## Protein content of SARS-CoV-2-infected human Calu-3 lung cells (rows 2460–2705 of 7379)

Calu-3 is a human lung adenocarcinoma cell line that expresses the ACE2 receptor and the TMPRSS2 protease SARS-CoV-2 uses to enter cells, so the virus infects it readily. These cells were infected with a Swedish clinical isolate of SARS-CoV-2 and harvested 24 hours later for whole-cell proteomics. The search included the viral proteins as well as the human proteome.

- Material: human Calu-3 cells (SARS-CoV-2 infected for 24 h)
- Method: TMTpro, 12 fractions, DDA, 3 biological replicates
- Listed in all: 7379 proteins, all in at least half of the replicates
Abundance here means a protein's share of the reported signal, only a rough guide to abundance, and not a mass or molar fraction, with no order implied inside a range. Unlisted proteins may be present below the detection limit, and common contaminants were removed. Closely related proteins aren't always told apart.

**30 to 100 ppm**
{"Symbol": "ABAT", "Name": "4-aminobutyrate aminotransferase, mitochondrial"}
{"Symbol": "ABI1", "Name": "Abl interactor 1"}
{"Symbol": "ABLIM1", "Name": "Actin-binding LIM protein 1"}
{"Symbol": "ACADS", "Name": "Short-chain specific acyl-CoA dehydrogenase, mitochondrial"}
{"Symbol": "ACADSB", "Name": "Short/branched chain specific acyl-CoA dehydrogenase, mitochondrial"}
{"Symbol": "ACP1", "Name": "Low molecular weight phosphotyrosine protein phosphatase"}
{"Symbol": "ACSM3", "Name": "Acyl-coenzyme A synthetase ACSM3, mitochondrial"}
{"Symbol": "AGPAT2", "Name": "1-acyl-sn-glycerol-3-phosphate acyltransferase beta"}
{"Symbol": "AKAP13", "Name": "A-kinase anchor protein 13"}
{"Symbol": "AKAP9", "Name": "A-kinase anchor protein 9"}
{"Symbol": "ANO10", "Name": "Anoctamin-10"}
{"Symbol": "ANXA9", "Name": "Annexin A9"}
{"Symbol": "AP3S1", "Name": "AP-3 complex subunit sigma-1"}
{"Symbol": "APP", "Name": "Amyloid-beta precursor protein"}
{"Symbol": "ARHGEF16", "Name": "Rho guanine nucleotide exchange factor 16"}
{"Symbol": "ARID3A", "Name": "AT-rich interactive domain-containing protein 3A"}
{"Symbol": "ARL3", "Name": "ADP-ribosylation factor-like protein 3"}
{"Symbol": "ARMCX3", "Name": "Armadillo repeat-containing X-linked protein 3"}
{"Symbol": "ATP5ME", "Name": "ATP synthase F(0) complex subunit e, mitochondrial"}
{"Symbol": "ATP5MF", "Name": "ATP synthase F(0) complex subunit f, mitochondrial"}
{"Symbol": "BAZ2A", "Name": "Bromodomain adjacent to zinc finger domain protein 2A"}
{"Symbol": "BCAR1", "Name": "Breast cancer anti-estrogen resistance protein 1"}
{"Symbol": "BCS1L", "Name": "Mitochondrial chaperone BCS1"}
{"Symbol": "BIRC6", "Name": "Dual E2 ubiquitin-conjugating enzyme/E3 ubiquitin-protein ligase BIRC6"}
{"Symbol": "BRAT1", "Name": "Integrator complex assembly factor BRAT1"}
{"Symbol": "BRI3BP", "Name": "BRI3-binding protein"}
{"Symbol": "BTF3L4", "Name": "Transcription factor BTF3 homolog 4"}
{"Symbol": "C21orf33", "Name": "Glutamine amidotransferase-like class 1 domain-containing protein 3B, mitochondrial"}
{"Symbol": "CAPS", "Name": "Calcyphosin"}
{"Symbol": "CBFB", "Name": "Core-binding factor subunit beta"}
{"Symbol": "CCDC50", "Name": "Coiled-coil domain-containing protein 50"}
{"Symbol": "CCDC93", "Name": "Coiled-coil domain-containing protein 93"}
{"Symbol": "CCNK", "Name": "Cyclin-K"}
{"Symbol": "CD276", "Name": "CD276 antigen"}
{"Symbol": "CDC42BPB", "Name": "Serine/threonine-protein kinase MRCK beta"}
{"Symbol": "CDIPT", "Name": "CDP-diacylglycerol--inositol 3-phosphatidyltransferase"}
{"Symbol": "CHCHD6", "Name": "MICOS complex subunit MIC25"}
{"Symbol": "CLPP", "Name": "ATP-dependent Clp protease proteolytic subunit, mitochondrial"}
{"Symbol": "COASY", "Name": "Bifunctional coenzyme A synthase"}
{"Symbol": "COPG2", "Name": "Coatomer subunit gamma-2"}
{"Symbol": "CPSF3", "Name": "Cleavage and polyadenylation specificity factor subunit 3"}
{"Symbol": "CTCF", "Name": "Transcriptional repressor CTCF"}
{"Symbol": "CTSS", "Name": "Cathepsin S"}
{"Symbol": "CWC15", "Name": "Spliceosome-associated protein CWC15 homolog"}
{"Symbol": "CWC22", "Name": "Pre-mRNA-splicing factor CWC22 homolog"}
{"Symbol": "CWF19L1", "Name": "CWF19-like protein 1"}
{"Symbol": "CXADR", "Name": "Coxsackievirus and adenovirus receptor"}
{"Symbol": "CYBA", "Name": "Cytochrome b-245 light chain"}
{"Symbol": "DCAF1", "Name": "DDB1- and CUL4-associated factor 1"}
{"Symbol": "DCTN4", "Name": "Dynactin subunit 4"}
{"Symbol": "DCUN1D1", "Name": "DCN1-like protein 1"}
{"Symbol": "DHFR", "Name": "Dihydrofolate reductase"}
{"Symbol": "DHX37", "Name": "Probable ATP-dependent RNA helicase DHX37"}
{"Symbol": "DLGAP4", "Name": "Disks large-associated protein 4"}
{"Symbol": "DNAJB12", "Name": "DnaJ homolog subfamily B member 12"}
{"Symbol": "DNAJB6", "Name": "DnaJ homolog subfamily B member 6"}
{"Symbol": "DNAJC1", "Name": "DnaJ homolog subfamily C member 1"}
{"Symbol": "DNAJC11", "Name": "DnaJ homolog subfamily C member 11"}
{"Symbol": "DNAJC5", "Name": "DnaJ homolog subfamily C member 5"}
{"Symbol": "DPF2", "Name": "Zinc finger protein ubi-d4"}
{"Symbol": "DYNLRB1", "Name": "Dynein light chain roadblock-type 1"}
{"Symbol": "EED", "Name": "Polycomb protein EED"}
{"Symbol": "EEF1A1", "Name": "Elongation factor 1-alpha 1"}
{"Symbol": "EI24", "Name": "Etoposide-induced protein 2.4 homolog"}
{"Symbol": "EIF1", "Name": "Eukaryotic translation initiation factor 1"}
{"Symbol": "EPN1", "Name": "Epsin-1"}
{"Symbol": "ERCC3", "Name": "General transcription and DNA repair factor IIH helicase/translocase subunit XPB"}
{"Symbol": "EXOC5", "Name": "Exocyst complex component 5"}
{"Symbol": "FAF1", "Name": "FAS-associated factor 1"}
{"Symbol": "FAR1", "Name": "Fatty acyl-CoA reductase 1"}
{"Symbol": "FHL2", "Name": "Four and a half LIM domains protein 2"}
{"Symbol": "FOXRED1", "Name": "FAD-dependent oxidoreductase domain-containing protein 1"}
{"Symbol": "FUCA2", "Name": "Plasma alpha-L-fucosidase"}
{"Symbol": "GADD45GIP1", "Name": "Large ribosomal subunit protein mL64"}
{"Symbol": "GALNT6", "Name": "Polypeptide N-acetylgalactosaminyltransferase 6"}
{"Symbol": "GALNT7", "Name": "N-acetylgalactosaminyltransferase 7"}
{"Symbol": "GFM2", "Name": "Ribosome-releasing factor 2, mitochondrial"}
{"Symbol": "GIGYF2", "Name": "GRB10-interacting GYF protein 2"}
{"Symbol": "GLA", "Name": "Alpha-galactosidase A"}
{"Symbol": "GM2A", "Name": "Ganglioside GM2 activator"}
{"Symbol": "GMFB", "Name": "Glia maturation factor beta"}
{"Symbol": "GNPNAT1", "Name": "Glucosamine 6-phosphate N-acetyltransferase"}
{"Symbol": "GNPTAB", "Name": "N-acetylglucosamine-1-phosphotransferase subunits alpha/beta"}
{"Symbol": "GOLM1", "Name": "Golgi membrane protein 1"}
{"Symbol": "GOSR1", "Name": "Golgi SNAP receptor complex member 1"}
{"Symbol": "GOSR2", "Name": "Golgi SNAP receptor complex member 2"}
{"Symbol": "GSK3B", "Name": "Glycogen synthase kinase-3 beta"}
{"Symbol": "GTF2H4", "Name": "General transcription factor IIH subunit 4"}
{"Symbol": "GTPBP1", "Name": "GTP-binding protein 1"}
{"Symbol": "H1-3", "Name": "Histone H1.3"}
{"Symbol": "HACD2", "Name": "Very-long-chain (3R)-3-hydroxyacyl-CoA dehydratase 2"}
{"Symbol": "HDHD3", "Name": "Haloacid dehalogenase-like hydrolase domain-containing protein 3"}
{"Symbol": "HEBP2", "Name": "Heme-binding protein 2"}
{"Symbol": "HEXIM1", "Name": "Protein HEXIM1"}
{"Symbol": "HGD", "Name": "Homogentisate 1,2-dioxygenase"}
{"Symbol": "HINT2", "Name": "Adenosine 5'-monophosphoramidase HINT2"}
{"Symbol": "HSD17B8", "Name": "(3R)-3-hydroxyacyl-CoA dehydrogenase"}
{"Symbol": "HSDL1", "Name": "Inactive hydroxysteroid dehydrogenase-like protein 1"}
{"Symbol": "INTS3", "Name": "Integrator complex subunit 3"}
{"Symbol": "IPO11", "Name": "Importin-11"}
{"Symbol": "IRF2BP2", "Name": "Interferon regulatory factor 2-binding protein 2"}
{"Symbol": "KIAA0319L", "Name": "Dyslexia-associated protein KIAA0319-like protein"}
{"Symbol": "KIF11", "Name": "Kinesin-like protein KIF11"}
{"Symbol": "KIF15", "Name": "Kinesin-like protein KIF15"}
{"Symbol": "KIF3B", "Name": "Kinesin-like protein KIF3B"}
{"Symbol": "KLC4", "Name": "Kinesin light chain 4"}
{"Symbol": "KPNA1", "Name": "Importin subunit alpha-5"}
{"Symbol": "LAS1L", "Name": "Ribosomal biogenesis protein LAS1L"}
{"Symbol": "LEO1", "Name": "RNA polymerase-associated protein LEO1"}
{"Symbol": "LSM14B", "Name": "Protein LSM14 homolog B"}
{"Symbol": "LSM4", "Name": "U6 snRNA-associated Sm-like protein LSm4"}
{"Symbol": "LY75", "Name": "Lymphocyte antigen 75"}
{"Symbol": "LYZ", "Name": "Lysozyme C"}
{"Symbol": "LZIC", "Name": "Protein LZIC"}
{"Symbol": "MACROH2A2", "Name": "Core histone macro-H2A.2"}
{"Symbol": "MAD1L1", "Name": "Mitotic spindle assembly checkpoint protein MAD1"}
{"Symbol": "MAP2K2", "Name": "Dual specificity mitogen-activated protein kinase kinase 2"}
{"Symbol": "MAPK3", "Name": "Mitogen-activated protein kinase 3"}
{"Symbol": "MBP", "Name": "Myelin basic protein"}
{"Symbol": "MFF", "Name": "Mitochondrial fission factor"}
{"Symbol": "MLH1", "Name": "DNA mismatch repair protein Mlh1"}
{"Symbol": "MON2", "Name": "Protein MON2 homolog"}
{"Symbol": "MRPL14", "Name": "Large ribosomal subunit protein uL14m"}
{"Symbol": "MRPL21", "Name": "Large ribosomal subunit protein bL21m"}
{"Symbol": "MRPL4", "Name": "Large ribosomal subunit protein uL4m"}
{"Symbol": "MRPL53", "Name": "Large ribosomal subunit protein mL53"}
{"Symbol": "MRPS18B", "Name": "Small ribosomal subunit protein mS40"}
{"Symbol": "NAA50", "Name": "N-alpha-acetyltransferase 50"}
{"Symbol": "NARS2", "Name": "Asparaginyl-tRNA synthetase"}
{"Symbol": "NCBP2", "Name": "Nuclear cap-binding protein subunit 2"}
{"Symbol": "NDUFC2", "Name": "NADH dehydrogenase [ubiquinone] 1 subunit C2"}
{"Symbol": "NELFA", "Name": "Negative elongation factor A"}
{"Symbol": "NELFE", "Name": "Negative elongation factor E"}
{"Symbol": "NEU1", "Name": "Sialidase-1"}
{"Symbol": "NFU1", "Name": "NFU1 iron-sulfur cluster scaffold homolog, mitochondrial"}
{"Symbol": "NIT1", "Name": "Deaminated glutathione amidase"}
{"Symbol": "NME3", "Name": "Nucleoside diphosphate kinase 3"}
{"Symbol": "NOSIP", "Name": "Nitric oxide synthase-interacting protein"}
{"Symbol": "NSD3", "Name": "Histone-lysine N-methyltransferase NSD3"}
{"Symbol": "NTPCR", "Name": "Cancer-related nucleoside-triphosphatase"}
{"Symbol": "NUDT5", "Name": "ADP-sugar pyrophosphatase"}
{"Symbol": "OPTN", "Name": "Optineurin"}
{"Symbol": "ORC3", "Name": "Origin recognition complex subunit 3"}
{"Symbol": "P4HA2", "Name": "Prolyl 4-hydroxylase subunit alpha-2"}
{"Symbol": "PAIP1", "Name": "Polyadenylate-binding protein-interacting protein 1"}
{"Symbol": "PAK4", "Name": "Serine/threonine-protein kinase PAK 4"}
{"Symbol": "PATJ", "Name": "InaD-like protein"}
{"Symbol": "PBXIP1", "Name": "Pre-B-cell leukemia transcription factor-interacting protein 1"}
{"Symbol": "PCID2", "Name": "PCI domain-containing protein 2"}
{"Symbol": "PCYT1A", "Name": "Choline-phosphate cytidylyltransferase A"}
{"Symbol": "PDE12", "Name": "2',5'-phosphodiesterase 12"}
{"Symbol": "PEX11B", "Name": "Peroxisomal membrane protein 11B"}
{"Symbol": "PHF14", "Name": "PHD finger protein 14"}
{"Symbol": "PI4KA", "Name": "Phosphatidylinositol 4-kinase alpha"}
{"Symbol": "PIK3R4", "Name": "Phosphoinositide 3-kinase regulatory subunit 4"}
{"Symbol": "PLAA", "Name": "Phospholipase A-2-activating protein"}
{"Symbol": "POGLUT3", "Name": "Protein O-glucosyltransferase 3"}
{"Symbol": "POLR2E", "Name": "DNA-directed RNA polymerases I, II, and III subunit RPABC1"}
{"Symbol": "PON2", "Name": "Serum paraoxonase/arylesterase 2"}
{"Symbol": "PPIG", "Name": "Peptidyl-prolyl cis-trans isomerase G"}
{"Symbol": "PPM1B", "Name": "Protein phosphatase 1B"}
{"Symbol": "PPP1R10", "Name": "Serine/threonine-protein phosphatase 1 regulatory subunit 10"}
{"Symbol": "PPP1R13L", "Name": "RelA-associated inhibitor"}
{"Symbol": "PPP4R3A", "Name": "Serine/threonine-protein phosphatase 4 regulatory subunit 3A"}
{"Symbol": "PPT1", "Name": "Palmitoyl-protein thioesterase 1"}
{"Symbol": "PRC1", "Name": "Protein regulator of cytokinesis 1"}
{"Symbol": "PRCP", "Name": "Lysosomal Pro-X carboxypeptidase"}
{"Symbol": "PRIM1", "Name": "DNA primase small subunit"}
{"Symbol": "PSME3IP1", "Name": "PSME3-interacting protein"}
{"Symbol": "PSME4", "Name": "Proteasome activator complex subunit 4"}
{"Symbol": "PSPH", "Name": "Phosphoserine phosphatase"}
{"Symbol": "PTPRK", "Name": "Receptor-type tyrosine-protein phosphatase kappa"}
{"Symbol": "PXN", "Name": "Paxillin"}
{"Symbol": "QRSL1", "Name": "Glutamyl-tRNA(Gln) amidotransferase subunit A, mitochondrial"}
{"Symbol": "RAB8B", "Name": "Ras-related protein Rab-8B"}
{"Symbol": "RABGGTB", "Name": "Geranylgeranyl transferase type-2 subunit beta"}
{"Symbol": "RAP1A", "Name": "Ras-related protein Rap-1A"}
{"Symbol": "RAP1GDS1", "Name": "Rap1 GTPase-GDP dissociation stimulator 1"}
{"Symbol": "RAVER1", "Name": "Ribonucleoprotein PTB-binding 1"}
{"Symbol": "RBBP5", "Name": "Retinoblastoma-binding protein 5"}
{"Symbol": "RDH14", "Name": "Retinol dehydrogenase 14"}
{"Symbol": "REEP3", "Name": "Receptor expression-enhancing protein 3"}
{"Symbol": "RIGI", "Name": "Antiviral innate immune response receptor RIG-I"}
{"Symbol": "RIOX2", "Name": "Ribosomal oxygenase 2"}
{"Symbol": "RNF114", "Name": "E3 ubiquitin-protein ligase RNF114"}
{"Symbol": "RPL36A", "Name": "Large ribosomal subunit protein eL42"}
{"Symbol": "RPRD2", "Name": "Regulation of nuclear pre-mRNA domain-containing protein 2"}
{"Symbol": "RPS6KA1", "Name": "Ribosomal protein S6 kinase alpha-1"}
{"Symbol": "RRAS", "Name": "Ras-related protein R-Ras"}
{"Symbol": "RRP7A", "Name": "Ribosomal RNA-processing protein 7 homolog A"}
{"Symbol": "RTN3", "Name": "Reticulon-3"}
{"Symbol": "S100A14", "Name": "Protein S100-A14"}
{"Symbol": "S100A16", "Name": "Protein S100-A16"}
{"Symbol": "SAR1B", "Name": "Small COPII coat GTPase SAR1B"}
{"Symbol": "SCARB1", "Name": "Scavenger receptor class B member 1"}
{"Symbol": "SEC61A1", "Name": "Protein transport protein Sec61 subunit alpha isoform 1"}
{"Symbol": "SEPTIN10", "Name": "Septin-10"}
{"Symbol": "SF3B6", "Name": "Splicing factor 3B subunit 6"}
{"Symbol": "SLC25A12", "Name": "Electrogenic aspartate/glutamate antiporter SLC25A12, mitochondrial"}
{"Symbol": "SLC25A20", "Name": "Mitochondrial carnitine/acylcarnitine carrier protein"}
{"Symbol": "SLC38A1", "Name": "Sodium-coupled neutral amino acid symporter 1"}
{"Symbol": "SLC39A7", "Name": "Zinc transporter SLC39A7"}
{"Symbol": "SMNDC1", "Name": "Survival of motor neuron-related-splicing factor 30"}
{"Symbol": "SNRPE", "Name": "Small nuclear ribonucleoprotein E"}
{"Symbol": "SPEN", "Name": "Msx2-interacting protein"}
{"Symbol": "SRP9", "Name": "Signal recognition particle 9 kDa protein"}
{"Symbol": "SRSF11", "Name": "Serine/arginine-rich splicing factor 11"}
{"Symbol": "ST14", "Name": "Suppressor of tumorigenicity 14 protein"}
{"Symbol": "STUB1", "Name": "E3 ubiquitin-protein ligase CHIP"}
{"Symbol": "STX12", "Name": "Syntaxin-12"}
{"Symbol": "STX4", "Name": "Syntaxin-4"}
{"Symbol": "TASOR", "Name": "Protein TASOR"}
{"Symbol": "TATDN1", "Name": "Deoxyribonuclease TATDN1"}
{"Symbol": "TBCE", "Name": "Tubulin-specific chaperone E"}
{"Symbol": "TBK1", "Name": "Serine/threonine-protein kinase TBK1"}
{"Symbol": "TEX264", "Name": "Testis-expressed protein 264"}
{"Symbol": "TGFBI", "Name": "Transforming growth factor-beta-induced protein ig-h3"}
{"Symbol": "TGOLN2", "Name": "Trans-Golgi network integral membrane protein 2"}
{"Symbol": "THYN1", "Name": "Thymocyte nuclear protein 1"}
{"Symbol": "TIMM21", "Name": "Mitochondrial import inner membrane translocase subunit Tim21"}
{"Symbol": "TIMM9", "Name": "Mitochondrial import inner membrane translocase subunit Tim9"}
{"Symbol": "TLN2", "Name": "Talin-2"}
{"Symbol": "TMEM126A", "Name": "Transmembrane protein 126A"}
{"Symbol": "TMEM30A", "Name": "Cell cycle control protein 50A"}
{"Symbol": "TPP1", "Name": "Tripeptidyl-peptidase 1"}
{"Symbol": "TRMT112", "Name": "Multifunctional methyltransferase subunit TRM112-like protein"}
{"Symbol": "TSPAN6", "Name": "Tetraspanin-6"}
{"Symbol": "TTC19", "Name": "Tetratricopeptide repeat protein 19, mitochondrial"}
{"Symbol": "TUBB2A", "Name": "Tubulin beta-2A chain"}
{"Symbol": "TUBGCP3", "Name": "Gamma-tubulin complex component 3"}
{"Symbol": "UBAP2", "Name": "Ubiquitin-associated protein 2"}
{"Symbol": "UBE2V2", "Name": "Ubiquitin-conjugating enzyme E2 variant 2"}
{"Symbol": "UBXN4", "Name": "UBX domain-containing protein 4"}
{"Symbol": "URB1", "Name": "Nucleolar pre-ribosomal-associated protein 1"}
{"Symbol": "USP48", "Name": "Ubiquitin carboxyl-terminal hydrolase 48"}
{"Symbol": "UTP18", "Name": "U3 small nucleolar RNA-associated protein 18 homolog"}
{"Symbol": "VAC14", "Name": "Protein VAC14 homolog"}
{"Symbol": "VPS25", "Name": "Vacuolar protein-sorting-associated protein 25"}
{"Symbol": "WDFY1", "Name": "WD repeat and FYVE domain-containing protein 1"}
{"Symbol": "WDR11", "Name": "WD repeat-containing protein 11"}
{"Symbol": "WDR70", "Name": "WD repeat-containing protein 70"}
{"Symbol": "WRNIP1", "Name": "ATPase WRNIP1"}
{"Symbol": "YAP1", "Name": "Transcriptional coactivator YAP1"}
{"Symbol": "YY1", "Name": "Transcriptional repressor protein YY1"}
{"Symbol": "ZNF598", "Name": "E3 ubiquitin-protein ligase ZNF598"}
{"Symbol": "ZPR1", "Name": "Zinc finger protein ZPR1"}